**Metabolite changes with age in whole female Drosophila melanogaster**

Virgin female Drosophila melanogaster from several lines were reared on banana medium and frozen whole at 5 or 31 days after eclosion. Polar metabolites were measured by targeted HILIC LC-MS/MS. Day 31 is well into adult life for this species and day 5 is young adulthood.

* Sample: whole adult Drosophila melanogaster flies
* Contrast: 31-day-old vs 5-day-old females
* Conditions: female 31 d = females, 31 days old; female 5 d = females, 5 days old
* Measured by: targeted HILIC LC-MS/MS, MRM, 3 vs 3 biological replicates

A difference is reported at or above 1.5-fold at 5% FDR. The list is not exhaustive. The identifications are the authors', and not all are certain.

Of 109 compounds compared, 4 were higher and 1 lower in “female 31 d” than in “female 5 d”.

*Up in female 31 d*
molecule	fold	same direction in
Dimethylglycine	2.6-fold	3/3
Glyceraldehyde	2.5-fold	3/3
Tryptophan	2.4-fold	3/3
Succinic acid	2-fold	3/3

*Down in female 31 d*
molecule	fold	same direction in
Acetylcholine	2.6-fold	3/3

Tryptophan, dimethylglycine, glyceraldehyde and succinic acid are higher in the older females, and acetylcholine is lower. The same lines were sampled at both ages.